Title: Gallus gallus Proline rich coiled-coil 2C (PRRC2C)

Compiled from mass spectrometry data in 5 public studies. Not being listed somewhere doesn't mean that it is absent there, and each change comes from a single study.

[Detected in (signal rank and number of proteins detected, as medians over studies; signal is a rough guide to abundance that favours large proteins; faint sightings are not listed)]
- bursa of Fabricius (Gallus gallus with Reticuloendotheliosis virus)	#42 of 5600 (1 study)
- midbrain	#670 of 5800 (1 study)
- chondrogenic micromass culture	#2000 of 5900 (1 study)

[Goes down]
- chondrogenic micromass cultures from chicken embryonic limb bud chondroprogenitor cells | day 15 vs day 1 of chondrogenic culture | 1.9x (n=3)
- chondrogenic micromass cultures from chicken embryonic limb bud chondroprogenitor cells | day 6 vs day 1 of chondrogenic culture | 3.6x (n=3)

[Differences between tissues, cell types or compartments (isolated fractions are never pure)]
- Gallus gallus embryo cells | migrasomes (collagen) vs cell body | 1.8x lower (n=3)
- Gallus gallus embryo cells | migrasomes (trypsin) vs cell body | 2x lower (n=2)

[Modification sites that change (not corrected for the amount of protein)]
- S1093 phosphorylation (A0A3Q2U5P0): chicken embryos (blastoderm) | diapause (cold storage at 16 °C for about a week) vs fresh | 1.6x lower (n=3)
- S1093 phosphorylation (A0A3Q2U5P0): chicken embryos (blastoderm) | 4 h incubation at 37.8 °C vs diapause | 1.5x higher (n=3)
- S1095 phosphorylation (A0A3Q2U5P0): chicken embryos (blastoderm) | diapause (cold storage at 16 °C for about a week) vs fresh | 1.3x lower (n=3)
- S1532 phosphorylation (A0A3Q2U5P0): chicken embryos (blastoderm) | 4 h incubation at 37.8 °C vs diapause | 1.4x lower (n=3)
- S1974 phosphorylation (A0A3Q2U5P0): chicken embryos (blastoderm) | diapause (cold storage at 16 °C for about a week) vs fresh | 1.6x lower (n=3)
- S1974 phosphorylation (A0A3Q2U5P0): chicken embryos (blastoderm) | 4 h incubation at 37.8 °C vs diapause | 1.5x higher (n=3)
- S2018 phosphorylation (A0A3Q2U5P0): chicken embryos (blastoderm) | cold storage at 16 °C for 1 day vs fresh | 1.8x lower (n=3)
- S2018 phosphorylation (A0A3Q2U5P0): chicken embryos (blastoderm) | diapause (cold storage at 16 °C for about a week) vs fresh | 1.9x lower (n=3)
- S2018 phosphorylation (A0A3Q2U5P0): chicken embryos (blastoderm) | 4 h incubation at 37.8 °C vs diapause | 1.7x higher (n=3)
- S927+S930 phosphorylation (A0A3Q2U5P0): chicken embryos (blastoderm) | diapause (cold storage at 16 °C for about a week) vs fresh | 1.4x lower (n=3)
- T1288+S1290 phosphorylation (A0A3Q2U5P0): chicken embryos (blastoderm) | cold storage at 16 °C for 1 day vs fresh | 1.3x lower (n=3)
- T1288+S1290 phosphorylation (A0A3Q2U5P0): chicken embryos (blastoderm) | 4 h incubation at 37.8 °C vs diapause | 1.6x higher (n=3)